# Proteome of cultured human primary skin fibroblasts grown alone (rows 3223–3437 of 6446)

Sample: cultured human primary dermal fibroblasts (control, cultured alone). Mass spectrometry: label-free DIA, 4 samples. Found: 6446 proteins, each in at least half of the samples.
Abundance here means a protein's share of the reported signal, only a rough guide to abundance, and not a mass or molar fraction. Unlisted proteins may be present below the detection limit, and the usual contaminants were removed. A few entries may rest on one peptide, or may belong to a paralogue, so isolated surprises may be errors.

symbol,protein_name,share (ppm),found_in
CTDNEP1,CTD nuclear envelope phosphatase 1,36,4/4
PIP4K2A,Phosphatidylinositol 5-phosphate 4-kinase type-2 alpha,36,4/4
RRP1B,Ribosomal RNA processing protein 1 homolog B,36,4/4
FCHO2,F-BAR domain only protein 2,36,4/4
DDX56,Probable ATP-dependent RNA helicase DDX56,36,4/4
POP1,Ribonucleases P/MRP protein subunit POP1,36,4/4
GIGYF2,GRB10-interacting GYF protein 2,36,4/4
STAM,Signal transducing adapter molecule 1,36,4/4
CERCAM,Inactive glycosyltransferase 25 family member 3,36,4/4
CTBP1,C-terminal-binding protein 1,36,4/4
MVB12A,Multivesicular body subunit 12A,36,4/4
GAK,Cyclin-G-associated kinase,36,4/4
SLC44A1,Choline transporter-like protein 1,36,4/4
LGALS8,Galectin-8,36,4/4
WDR91,WD repeat-containing protein 91,36,4/4
ZNFX1,NFX1-type zinc finger-containing protein 1,36,4/4
IGFBP5,Insulin-like growth factor-binding protein 5,36,4/4
TMEM230,Transmembrane protein 230,36,4/4
CEMIP2,Cell surface hyaluronidase CEMIP2,36,4/4
LIG3,DNA ligase 3,35,4/4
AS3MT,Arsenite methyltransferase,35,4/4
CMC1,COX assembly mitochondrial protein homolog,35,2/4
SMARCB1,SWI/SNF-related matrix-associated actin-dependent regulator of chromatin subfamily B member 1,35,4/4
YTHDC1,YTH domain-containing protein 1,35,4/4
LRCH3,DISP complex protein LRCH3,35,4/4
SYNJ2,Synaptojanin-2,35,4/4
POLDIP3,Polymerase delta-interacting protein 3,35,4/4
THOC3,THO complex subunit 3,35,4/4
GIT2,ARF GTPase-activating protein GIT2,35,4/4
DNAJC19,Mitochondrial import inner membrane translocase subunit TIM14,35,4/4
SDF2,Stromal cell-derived factor 2,35,4/4
CREB1,Cyclic AMP-responsive element-binding protein 1,35,4/4
DCTN3,Dynactin subunit 3,35,4/4
ANO6,Anoctamin-6,35,4/4
MAP3K20,Mitogen-activated protein kinase kinase kinase 20,35,4/4
ATRX,Transcriptional regulator ATRX,35,4/4
NEDD4,E3 ubiquitin-protein ligase NEDD4,35,4/4
DEGS1,Sphingolipid delta(4)-desaturase DES1,35,4/4
MACROD1,ADP-ribose glycohydrolase MACROD1,35,4/4
PUM2,Pumilio homolog 2,35,4/4
ERC1,ELKS/Rab6-interacting/CAST family member 1,35,4/4
OGFOD3,2-oxoglutarate and iron-dependent oxygenase domain-containing protein 3,35,4/4
DERL2,Derlin-2,35,4/4
CHERP,Calcium homeostasis endoplasmic reticulum protein,35,4/4
NOP10,H/ACA ribonucleoprotein complex subunit 3,35,4/4
MRPS30,Large ribosomal subunit protein mL65,35,4/4
DCK,Deoxycytidine kinase,35,4/4
PLEKHA5,Pleckstrin homology domain-containing family A member 5,35,4/4
NHERF1,Na(+)/H(+) exchange regulatory cofactor NHE-RF1,35,4/4
GTF2F1,General transcription factor IIF subunit 1,35,4/4
BRD4,Bromodomain-containing protein 4,35,4/4
MRPS25,Small ribosomal subunit protein mS25,35,4/4
TOLLIP,Toll-interacting protein,35,4/4
TP53I11,Tumor protein p53-inducible protein 11,35,4/4
SDF4,45 kDa calcium-binding protein,35,4/4
GATD3,"Glutamine amidotransferase-like class 1 domain-containing protein 3, mitochondrial",35,4/4
CD55,Complement decay-accelerating factor,35,4/4
UBE2O,(E3-independent) E2 ubiquitin-conjugating enzyme,35,4/4
UTP18,U3 small nucleolar RNA-associated protein 18 homolog,35,4/4
TGFB1I1,Transforming growth factor beta-1-induced transcript 1 protein,35,4/4
TPMT,Thiopurine S-methyltransferase,35,4/4
GALE,UDP-glucose 4-epimerase,35,4/4
SUPV3L1,"ATP-dependent RNA helicase SUPV3L1, mitochondrial",35,4/4
SHKBP1,SH3KBP1-binding protein 1,35,4/4
BRI3,Membrane protein BRI3,35,4/4
VCPIP1,Deubiquitinating protein VCPIP1,35,4/4
TRANK1,TPR and ankyrin repeat-containing protein 1,35,4/4
AMFR,E3 ubiquitin-protein ligase AMFR,35,4/4
CPSF4,Cleavage and polyadenylation specificity factor subunit 4,35,4/4
METTL9,Protein-L-histidine N-pros-methyltransferase,35,4/4
ZW10,Centromere/kinetochore protein zw10 homolog,35,4/4
PROCR,Endothelial protein C receptor,35,4/4
PACS1,Phosphofurin acidic cluster sorting protein 1,35,4/4
PLA2G15,Lysosomal phospholipase A and acyltransferase,35,4/4
RRM2,Ribonucleoside-diphosphate reductase subunit M2,35,4/4
EIF2B2,Translation initiation factor eIF2B subunit beta,35,4/4
ARIH1,E3 ubiquitin-protein ligase ARIH1,35,4/4
PEMT,Phosphatidylethanolamine N-methyltransferase,35,4/4
THOC6,THO complex subunit 6,35,4/4
STRN3,Striatin-3,34,4/4
MCMBP,Mini-chromosome maintenance complex-binding protein,34,4/4
PRRX1,Paired mesoderm homeobox protein 1,34,4/4
ELOC,Elongin-C,34,4/4
GLT8D2,Glycosyltransferase 8 domain-containing protein 2,34,4/4
UQCC1,Ubiquinol-cytochrome c reductase complex assembly factor 1,34,4/4
UFC1,Ubiquitin-fold modifier-conjugating enzyme 1,34,4/4
SLC38A7,Sodium-coupled neutral amino acid transporter 7,34,4/4
NFIL3,Nuclear factor interleukin-3-regulated protein,34,4/4
PFDN2,Prefoldin subunit 2,34,4/4
STAG2,Cohesin subunit SA-2,34,4/4
DHFR,Dihydrofolate reductase,34,4/4
CDH11,Cadherin-11,34,4/4
DENND2B,DENN domain-containing protein 2B,34,4/4
DOCK1,Dedicator of cytokinesis protein 1,34,4/4
SCIN,Scinderin,34,4/4
MTMR6,"Phosphatidylinositol-3,5-bisphosphate 3-phosphatase MTMR6",34,4/4
ADGRE5,Adhesion G protein-coupled receptor E5,34,4/4
PIK3R4,Phosphoinositide 3-kinase regulatory subunit 4,34,4/4
FERMT3,Fermitin family homolog 3,34,3/4
AIG1,Androgen-induced gene 1 protein,34,4/4
SMAD4,Mothers against decapentaplegic homolog 4,34,4/4
DIAPH2,Protein diaphanous homolog 2,34,4/4
B4GALT7,"Beta-1,4-galactosyltransferase 7",34,4/4
USP8,Ubiquitin carboxyl-terminal hydrolase 8,34,4/4
METTL13,eEF1A lysine and N-terminal methyltransferase,34,4/4
RABAC1,Prenylated Rab acceptor protein 1,34,4/4
IDI1,Isopentenyl-diphosphate Delta-isomerase 1,34,4/4
SCYL2,SCY1-like protein 2,34,4/4
CLN3,Battenin,34,4/4
UQCC2,Ubiquinol-cytochrome c reductase complex assembly factor 2,34,3/4
TMEM106A,Transmembrane protein 106A,34,3/4
FRG1,Protein FRG1,34,4/4
PANK4,4'-phosphopantetheine phosphatase,34,4/4
WDR48,WD repeat-containing protein 48,34,4/4
SPTBN2,"Spectrin beta chain, non-erythrocytic 2",34,4/4
IL6ST,Interleukin-6 receptor subunit beta,34,4/4
NOL11,Nucleolar protein 11,34,4/4
EHBP1L1,EH domain-binding protein 1-like protein 1,34,4/4
ABR,Active breakpoint cluster region-related protein,34,4/4
SLC30A9,"Proton-coupled zinc antiporter SLC30A9, mitochondrial",34,3/4
ZNF622,Cytoplasmic 60S subunit biogenesis factor ZNF622,34,4/4
CDC42EP1,Cdc42 effector protein 1,34,4/4
ASH2L,Set1/Ash2 histone methyltransferase complex subunit ASH2,34,4/4
COPZ2,Coatomer subunit zeta-2,34,4/4
PHLDB2,Pleckstrin homology-like domain family B member 2,34,4/4
SRI,Sorcin,34,4/4
PAFAH1B2,Platelet-activating factor acetylhydrolase IB subunit alpha2,34,4/4
XXYLT1,Xyloside xylosyltransferase 1,34,4/4
TBC1D8B,TBC1 domain family member 8B,34,4/4
PACSIN2,Protein kinase C and casein kinase substrate in neurons protein 2,34,4/4
MPC2,Mitochondrial pyruvate carrier 2,34,4/4
USP24,Ubiquitin carboxyl-terminal hydrolase 24,34,4/4
STIM1,Stromal interaction molecule 1,34,4/4
CEP170,Centrosomal protein of 170 kDa,34,4/4
THOC1,THO complex subunit 1,34,4/4
C7orf25,UPF0415 protein C7orf25,34,4/4
KIF2B,Kinesin-like protein KIF2B,34,4/4
MRPS11,Small ribosomal subunit protein uS11m,34,4/4
FAM234A,Protein FAM234A,34,4/4
SIRPA,Tyrosine-protein phosphatase non-receptor type substrate 1,33,4/4
IPO8,Importin-8,33,4/4
DECR2,"Peroxisomal 2,4-dienoyl-CoA reductase [(3E)-enoyl-CoA-producing]",33,4/4
SLC9A6,Sodium/hydrogen exchanger 6,33,4/4
PIEZO1,Piezo-type mechanosensitive ion channel component 1,33,4/4
RNF40,E3 ubiquitin-protein ligase BRE1B,33,4/4
AGFG1,Arf-GAP domain and FG repeat-containing protein 1,33,4/4
VAMP7,Vesicle-associated membrane protein 7,33,4/4
MID1,E3 ubiquitin-protein ligase Midline-1,33,4/4
ATAD1,Outer mitochondrial transmembrane helix translocase,33,4/4
DDRGK1,DDRGK domain-containing protein 1,33,4/4
DDAH2,Putative hydrolase DDAH2,33,4/4
AUH,"Methylglutaconyl-CoA hydratase, mitochondrial",33,4/4
SLC39A11,Zinc transporter ZIP11,33,4/4
GAS6,Growth arrest-specific protein 6,33,4/4
TLE4,Transducin-like enhancer protein 4,33,4/4
MAPRE3,Microtubule-associated protein RP/EB family member 3,33,4/4
CHD8,Chromodomain-helicase-DNA-binding protein 8,33,4/4
EXOSC9,Exosome complex component RRP45,33,4/4
GIT1,ARF GTPase-activating protein GIT1,33,4/4
SLC38A1,Sodium-coupled neutral amino acid symporter 1,33,4/4
DAXX,Death domain-associated protein 6,33,4/4
LZTFL1,Leucine zipper transcription factor-like protein 1,33,4/4
ILKAP,Integrin-linked kinase-associated serine/threonine phosphatase 2C,33,4/4
PRTFDC1,Phosphoribosyltransferase domain-containing protein 1,33,4/4
THOP1,Thimet oligopeptidase,33,4/4
MCOLN1,Mucolipin-1,33,4/4
ZMYM2,Zinc finger MYM-type protein 2,33,4/4
CDK7,Cyclin-dependent kinase 7,33,4/4
WIPI2,WD repeat domain phosphoinositide-interacting protein 2,33,4/4
PARN,Poly(A)-specific ribonuclease PARN,33,4/4
TRAPPC11,Trafficking protein particle complex subunit 11,33,4/4
SPG21,Maspardin,33,4/4
ZNF207,BUB3-interacting and GLEBS motif-containing protein ZNF207,33,4/4
IFT27,Intraflagellar transport protein 27 homolog,33,4/4
HDAC4,Histone deacetylase 4,33,4/4
DIMT1,Dimethyladenosine transferase,33,4/4
ATL1,Atlastin-1,33,4/4
SELENOT,Thioredoxin reductase-like selenoprotein T,33,4/4
PVR,Poliovirus receptor,33,4/4
TSPAN14,Tetraspanin-14,33,4/4
TPRA1,Transmembrane protein adipocyte-associated 1,33,4/4
PIGK,GPI-anchor transamidase,33,4/4
SMARCA1,SWI/SNF-related matrix-associated actin-dependent regulator of chromatin subfamily A member 1,33,4/4
GNPDA2,Glucosamine-6-phosphate deaminase 2,33,4/4
YTHDF2,YTH domain-containing family protein 2,33,4/4
NDUFA7,NADH dehydrogenase [ubiquinone] 1 alpha subcomplex subunit 7,33,4/4
PLSCR3,Phospholipid scramblase 3,33,4/4
EML3,Echinoderm microtubule-associated protein-like 3,33,4/4
XPO4,Exportin-4,33,4/4
TUSC3,Dolichyl-diphosphooligosaccharide--protein glycosyltransferase subunit TUSC3,33,4/4
RAB27B,Ras-related protein Rab-27B,33,4/4
ZNF326,DBIRD complex subunit ZNF326,33,4/4
PPT1,Palmitoyl-protein thioesterase 1,33,4/4
QPRT,Nicotinate-nucleotide pyrophosphorylase [carboxylating],32,4/4
AARSD1,Alanyl-tRNA editing protein Aarsd1,32,4/4
MT-CO1,Cytochrome c oxidase subunit 1,32,4/4
IPO4,Importin-4,32,4/4
EPN2,Epsin-2,32,4/4
XAF1,XIAP-associated factor 1,32,4/4
UFSP2,Ufm1-specific protease 2,32,4/4
SEC23B,Protein transport protein Sec23B,32,4/4
SMN1,Survival motor neuron protein,32,4/4
BNIP2,BCL2/adenovirus E1B 19 kDa protein-interacting protein 2,32,4/4
DYNLT3,Dynein light chain Tctex-type 3,32,4/4
FBXL18,F-box/LRR-repeat protein 18,32,4/4
GOLGA1,Golgin subfamily A member 1,32,4/4
MYO5A,Unconventional myosin-Va,32,4/4
EXOC8,Exocyst complex component 8,32,4/4
PAMR1,Inactive serine protease PAMR1,32,4/4
NSA2,Ribosome biogenesis protein NSA2 homolog,32,4/4
NUBP2,Cytosolic Fe-S cluster assembly factor NUBP2,32,4/4
PDCL3,Phosducin-like protein 3,32,4/4
MINK1,Misshapen-like kinase 1,32,4/4
AKT2,RAC-beta serine/threonine-protein kinase,32,4/4
DHX16,Pre-mRNA-splicing factor ATP-dependent RNA helicase DHX16,32,4/4